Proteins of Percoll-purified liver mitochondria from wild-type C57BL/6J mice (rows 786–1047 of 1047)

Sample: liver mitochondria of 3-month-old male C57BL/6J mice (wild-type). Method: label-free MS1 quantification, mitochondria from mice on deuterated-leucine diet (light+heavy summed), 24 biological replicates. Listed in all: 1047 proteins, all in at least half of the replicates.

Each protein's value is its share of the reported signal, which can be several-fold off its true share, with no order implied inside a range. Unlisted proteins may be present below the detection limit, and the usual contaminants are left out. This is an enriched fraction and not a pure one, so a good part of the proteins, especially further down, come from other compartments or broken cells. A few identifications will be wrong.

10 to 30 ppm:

| gene | protein name |
| --- | --- |
| Abcb7 | Iron-sulfur clusters transporter ABCB7, mitochondrial |
| Actr3 | Actin-related protein 3 |
| Agps | Alkyldihydroxyacetonephosphate synthase, peroxisomal |
| Ahsg | Alpha-2-HS-glycoprotein |
| Akr1e2 | 1,5-anhydro-D-fructose reductase |
| Alad | Delta-aminolevulinic acid dehydratase |
| Aldoa | Fructose-bisphosphate aldolase A |
| Arf6 | ADP-ribosylation factor 6 |
| Arl8b | ADP-ribosylation factor-like protein 8B |
| Bpnt1 | 3'(2'),5'-bisphosphate nucleotidase 1 |
| C4b | Complement C4-B |
| Cct4 | T-complex protein 1 subunit delta |
| Cct6a | T-complex protein 1 subunit zeta |
| Cct8 | T-complex protein 1 subunit theta |
| Cd81 | CD81 antigen |
| Ces2c | Acylcarnitine hydrolase |
| Cisd2 | CDGSH iron-sulfur domain-containing protein 2 |
| Cnpy2 | Protein canopy homolog 2 |
| Coq3 | Ubiquinone biosynthesis O-methyltransferase, mitochondrial |
| Ctnna1 | Catenin alpha-1 |
| Ctsl | Procathepsin L |
| Cyp51a1 | Lanosterol 14-alpha demethylase |
| Dcakd | Dephospho-CoA kinase domain-containing protein |
| Ddx5 | Probable ATP-dependent RNA helicase DDX5 |
| Dnajb11 | DnaJ homolog subfamily B member 11 |
| Dnajc11 | DnaJ homolog subfamily C member 11 |
| Dpyd | Dihydropyrimidine dehydrogenase [NADP(+)] |
| Eef1d | Elongation factor 1-delta |
| Entpd5 | Ectonucleoside triphosphate diphosphohydrolase 5 |
| Eprs1 | Bifunctional glutamate/proline--tRNA ligase |
| Erp44 | Endoplasmic reticulum resident protein 44 |
| Fabp2 | Fatty acid-binding protein, intestinal |
| Faf2 | FAS-associated factor 2 |
| Fam162a | Protein FAM162A |
| Farsb | Phenylalanine--tRNA ligase beta subunit |
| Fgb | Fibrinogen beta chain |
| Gbe1 | 1,4-alpha-glucan-branching enzyme |
| Gfm1 | Elongation factor G, mitochondrial |
| Gjb1 | Gap junction beta-1 protein |
| Glod4 | Glyoxalase domain-containing protein 4 |
| Gnpat | Dihydroxyacetone phosphate acyltransferase |
| Gpx4 | Phospholipid hydroperoxide glutathione peroxidase GPX4 |
| Idh3a | Isocitrate dehydrogenase [NAD] subunit alpha, mitochondrial |
| Kyat3 | Kynurenine--oxoglutarate transaminase 3 |
| Lipa | Lysosomal acid lipase/cholesteryl ester hydrolase |
| Lman2 | Vesicular integral-membrane protein VIP36 |
| Man2b1 | Lysosomal alpha-mannosidase |
| Marchf5 | E3 ubiquitin-protein ligase MARCHF5 |
| Mat2a | S-adenosylmethionine synthase isoform type-2 |
| Mpeg1 | Macrophage-expressed gene 1 protein |
| Mrpl49 | Large ribosomal subunit protein mL49 |
| Mrps23 | Small ribosomal subunit protein mS23 |
| Mtnd5 | NADH-ubiquinone oxidoreductase chain 5 |
| Naa16 | N-alpha-acetyltransferase 16, NatA auxiliary subunit |
| Naga | Alpha-N-acetylgalactosaminidase |
| Ncln | BOS complex subunit NCLN |
| Ndufb5 | NADH dehydrogenase [ubiquinone] 1 beta subcomplex subunit 5, mitochondrial |
| Pcbd2 | Pterin-4-alpha-carbinolamine dehydratase 2 |
| Pdzk1 | Na(+)/H(+) exchange regulatory cofactor NHE-RF3 |
| Pex10 | Peroxisome biogenesis factor 10 |
| Pex19 | Peroxisomal biogenesis factor 19 |
| Pnp | Purine nucleoside phosphorylase |
| Prxl2a | Peroxiredoxin-like 2A |
| Psma6 | Proteasome subunit alpha type-6 |
| Psma7/Psma8 | Proteasome subunit alpha type-7 |
| Psmb6 | Proteasome subunit beta type-6 |
| Psme1 | Proteasome activator complex subunit 1 |
| Ptges2 | Prostaglandin E synthase 2 |
| Ptrh2 | Peptidyl-tRNA hydrolase 2, mitochondrial |
| Rab1b | Ras-related protein Rab-1B |
| Rap1b | Ras-related protein Rap-1b |
| Rdx | Radixin |
| Rhoa | Transforming protein RhoA |
| Rhot2 | Mitochondrial Rho GTPase 2 |
| Rmdn1 | Regulator of microtubule dynamics protein 1 |
| Rpl21 | Large ribosomal subunit protein eL21 |
| Rps15 | Small ribosomal subunit protein uS19 |
| Rps23 | Small ribosomal subunit protein uS12 |
| Rps28 | Small ribosomal subunit protein eS28 |
| Sacm1l | Phosphatidylinositol-3-phosphatase SAC1 |
| Sec14l4 | SEC14-like protein 4 |
| Sec63 | Translocation protein SEC63 homolog |
| Serpina1c/Serpina1a | Alpha-1-antitrypsin 1-3 |
| Sfxn5 | Sideroflexin-5 |
| Sigmar1 | Sigma non-opioid intracellular receptor 1 |
| Sirt5 | NAD-dependent protein deacylase sirtuin-5, mitochondrial |
| Slc22a27 | Solute carrier family 22 member 27 |
| Slc25a17 | Peroxisomal membrane protein PMP34 |
| Slc25a45 | Solute carrier family 25 member 45 |
| Slc38a3 | Sodium-coupled neutral amino acid transporter 3 |
| Spcs3 | Signal peptidase complex subunit 3 |
| Srprb | Signal recognition particle receptor subunit beta |
| Stoml2 | Stomatin-like protein 2, mitochondrial |
| Timm8b | Mitochondrial import inner membrane translocase subunit Tim8 B |
| Tm7sf2 | Delta(14)-sterol reductase TM7SF2 |
| Tmco1 | Calcium load-activated calcium channel |
| Tmem19 | Transmembrane protein 19 |
| Tmem30a | Cell cycle control protein 50A |
| Tomm22 | Mitochondrial import receptor subunit TOM22 homolog |
| Ttn | Titin |
| Ttpa | Alpha-tocopherol transfer protein |
| Tuba1b | Tubulin alpha-1B chain |
| Txnrd1 | Thioredoxin reductase 1, cytoplasmic |
| Txnrd3 | Thioredoxin reductase 3 |
| Uggt1 | UDP-glucose:glycoprotein glucosyltransferase 1 |
| Ywhag | 14-3-3 protein gamma |
| Zmpste24 | CAAX prenyl protease 1 homolog |

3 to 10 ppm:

| gene name | protein name |
| --- | --- |
| Aacs | Acetoacetyl-CoA synthetase |
| Aars1 | Alanine--tRNA ligase, cytoplasmic |
| Abcb10 | ATP-binding cassette sub-family B member 10, mitochondrial |
| Abcb11 | Bile salt export pump |
| Abcb6 | ATP-binding cassette sub-family B member 6 |
| Abhd11 | sn-1-specific diacylglycerol lipase ABHD11 |
| Acaca | Acetyl-CoA carboxylase 1 |
| Acot2 | Acyl-coenzyme A thioesterase 2, mitochondrial |
| Acp5 | Tartrate-resistant acid phosphatase type 5 |
| Acp6 | Lysophosphatidic acid phosphatase type 6 |
| Acsf3 | Malonate--CoA ligase ACSF3, mitochondrial |
| Acss3 | Acyl-CoA synthetase short-chain family member 3, mitochondrial |
| Actr2 | Actin-related protein 2 |
| Agpat2 | 1-acyl-sn-glycerol-3-phosphate acyltransferase beta |
| Alcam | CD166 antigen |
| Anxa4 | Annexin A4 |
| Ap2m1 | AP-2 complex subunit mu |
| Apob | Apolipoprotein B-100 |
| Apoc3 | Apolipoprotein C-III |
| Arl8a | ADP-ribosylation factor-like protein 8A |
| Asph | Aspartyl/asparaginyl beta-hydroxylase |
| Atl2 | Atlastin-2 |
| Ccdc47 | PAT complex subunit CCDC47 |
| Cct2 | T-complex protein 1 subunit beta |
| Ces1e | Carboxylesterase 1E |
| Clpb | Mitochondrial disaggregase |
| Cltc | Clathrin heavy chain 1 |
| Cndp2 | Cytosolic non-specific dipeptidase |
| Coa3 | Cytochrome c oxidase assembly factor 3 homolog, mitochondrial |
| Cpq | Carboxypeptidase Q |
| Creg1 | Protein CREG1 |
| Csad | Cysteine sulfinic acid decarboxylase |
| Dap3 | Small ribosomal subunit protein mS29 |
| Ddx3x/D1Pas1 | ATP-dependent RNA helicase DDX3X |
| Dhcr24 | Delta(24)-sterol reductase |
| Dnajc3 | DnaJ homolog subfamily C member 3 |
| Dnpep | Aspartyl aminopeptidase |
| Eif2s3x | Eukaryotic translation initiation factor 2 subunit 3, X-linked |
| Emc1 | ER membrane protein complex subunit 1 |
| Emc2 | ER membrane protein complex subunit 2 |
| Erap1 | Endoplasmic reticulum aminopeptidase 1 |
| Fads2 | Acyl-CoA 6-desaturase |
| Fdxr | NADPH:adrenodoxin oxidoreductase, mitochondrial |
| Gatm | Glycine amidinotransferase, mitochondrial |
| Gckr | Glucokinase regulatory protein |
| Ggcx | Vitamin K-dependent gamma-carboxylase |
| Gk | Glycerol kinase |
| Gnai3 | Guanine nucleotide-binding protein G(i) subunit alpha-3 |
| Gnb1 | Guanine nucleotide-binding protein G(I)/G(S)/G(T) subunit beta-1 |
| Gns | N-acetylglucosamine-6-sulfatase |
| Gsto1 | Glutathione S-transferase omega-1 |
| Gstt3 | Glutathione S-transferase theta-3 |
| H2-K1 | H-2 class I histocompatibility antigen, K-B alpha chain |
| Hacd3 | Very-long-chain (3R)-3-hydroxyacyl-CoA dehydratase 3 |
| Hk1 | Hexokinase-1 |
| Hmgcs1 | Hydroxymethylglutaryl-CoA synthase, cytoplasmic |
| Hpx | Hemopexin |
| Hsd17b11 | Estradiol 17-beta-dehydrogenase 11 |
| Itgb1 | Integrin beta-1 |
| Lamp1 | Lysosome-associated membrane glycoprotein 1 |
| Lcp1 | Plastin-2 |
| Lgals1 | Galectin-1 |
| Mcat | Malonyl-CoA-acyl carrier protein transacylase, mitochondrial |
| Mgll | Monoglyceride lipase |
| Mmaa | Methylmalonic aciduria type A homolog, mitochondrial |
| Mrpl23 | Large ribosomal subunit protein uL23m |
| Mrpl28 | Large ribosomal subunit protein bL28m |
| Mrpl37 | Large ribosomal subunit protein mL37 |
| Mrpl40 | Large ribosomal subunit protein mL40 |
| Mrpl41 | Large ribosomal subunit protein mL41 |
| Mtfp1 | Mitochondrial fission process protein 1 |
| Mtpn | Myotrophin |
| Napa | Alpha-soluble NSF attachment protein |
| Naprt | Nicotinate phosphoribosyltransferase |
| Ndufaf1 | Complex I intermediate-associated protein 30, mitochondrial |
| Ndufaf4 | NADH dehydrogenase [ubiquinone] 1 alpha subcomplex assembly factor 4 |
| Nhlrc3 | NHL repeat-containing protein 3 |
| Nsdhl | Sterol-4-alpha-carboxylate 3-dehydrogenase, decarboxylating |
| Oplah | 5-oxoprolinase |
| Papss2 | Bifunctional 3'-phosphoadenosine 5'-phosphosulfate synthase 2 |
| Paqr9 | Membrane progesterone receptor epsilon |
| Pcbp1 | Poly(rC)-binding protein 1 |
| Pcyt2 | Ethanolamine-phosphate cytidylyltransferase |
| Pdcd6 | Programmed cell death protein 6 |
| Pdxk | Pyridoxal kinase |
| Pgd | 6-phosphogluconate dehydrogenase, decarboxylating |
| Pgls | 6-phosphogluconolactonase |
| Plbd1 | Phospholipase B-like 1 |
| Plg | Plasminogen |
| Plpbp | Pyridoxal phosphate homeostasis protein |
| Pls3 | Plastin-3 |
| Pnpo | Pyridoxine-5'-phosphate oxidase |
| Pnpt1 | Polyribonucleotide nucleotidyltransferase 1, mitochondrial |
| Ppp2r1a | Serine/threonine-protein phosphatase 2A 65 kDa regulatory subunit A alpha isoform |
| Psma1 | Proteasome subunit alpha type-1 |
| Psma3 | Proteasome subunit alpha type-3 |
| Psmb1 | Proteasome subunit beta type-1 |
| Psmb2 | Proteasome subunit beta type-2 |
| Psmb3 | Proteasome subunit beta type-3 |
| Ptpmt1 | Phosphatidylglycerophosphatase and protein-tyrosine phosphatase 1 |
| Rab11b/Rab11a | Ras-related protein Rab-11B |
| Rab2a | Ras-related protein Rab-2A |
| Rpl8 | Large ribosomal subunit protein uL2 |
| Rps10 | Small ribosomal subunit protein eS10 |
| Sars2 | Serine--tRNA ligase, mitochondrial |
| Sds | L-serine dehydratase/L-threonine deaminase |
| Sec11a | Signal peptidase complex catalytic subunit SEC11A |
| Sec22b | Vesicle-trafficking protein SEC22b |
| Serpinc1 | Antithrombin-III |
| Sgpl1 | Sphingosine-1-phosphate lyase 1 |
| Shpk | Sedoheptulokinase |
| Sirt3 | NAD-dependent protein deacetylase sirtuin-3 |
| Slc25a42 | Mitochondrial coenzyme A transporter SLC25A42 |
| Slc29a1 | Equilibrative nucleoside transporter 1 |
| Soat2 | Sterol O-acyltransferase 2 |
| Spcs2 | Signal peptidase complex subunit 2 |
| Srsf2 | Serine/arginine-rich splicing factor 2 |
| Stom | Stomatin |
| Sugct | Succinyl-CoA:glutarate CoA-transferase |
| Surf4 | Surfeit locus protein 4 |
| Taco1 | Translational activator of cytochrome c oxidase 1 |
| Tcp1 | T-complex protein 1 subunit alpha |
| Tfam | Transcription factor A, mitochondrial |
| Tgm2 | Protein-glutamine gamma-glutamyltransferase 2 |
| Tmbim6 | Bax inhibitor 1 |
| Tmed5 | Transmembrane emp24 domain-containing protein 5 |
| Tpp2 | Tripeptidyl-peptidase 2 |
| Trabd | TraB domain-containing protein |
| Ttc38 | Tetratricopeptide repeat protein 38 |
| Ttc39c | Tetratricopeptide repeat protein 39C |
| Txnl1 | Thioredoxin-like protein 1 |
| Ufm1 | Ubiquitin-fold modifier 1 |
| Ugt1a9 | UDP-glucuronosyltransferase 1A9 |
| Xpnpep3 | Xaa-Pro aminopeptidase 3 |

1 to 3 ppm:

| gene | protein |
| --- | --- |
| Anxa2 | Annexin A2 |
| Capzb | F-actin-capping protein subunit beta |
| Clu | Clusterin |
| Coq7 | NADPH-dependent 3-demethoxyubiquinone 3-hydroxylase, mitochondrial |
| Ddb1 | DNA damage-binding protein 1 |
| Ehd3 | EH domain-containing protein 3 |
| Fth1 | Ferritin heavy chain |
| Gclm | Glutamate--cysteine ligase regulatory subunit |
| Hars1 | Histidine--tRNA ligase, cytoplasmic |
| Isoc2b | Isochorismatase domain-containing protein 2B |
| Mbl2 | Mannose-binding protein C |
| Mtnd4 | NADH-ubiquinone oxidoreductase chain 4 |
| Ppp2ca/Ppp2cb | Serine/threonine-protein phosphatase 2A catalytic subunit alpha isoform |
| Psma4 | Proteasome subunit alpha type-4 |
| Rmnd1 | Required for meiotic nuclear division protein 1 homolog |
| Septin7 | Septin-7 |
| Slc22a1 | Solute carrier family 22 member 1 |
| Stip1 | Stress-induced-phosphoprotein 1 |
| Tagln2 | Transgelin-2 |
| Txndc17 | Thioredoxin domain-containing protein 17 |
| Xdh | Xanthine dehydrogenase/oxidase |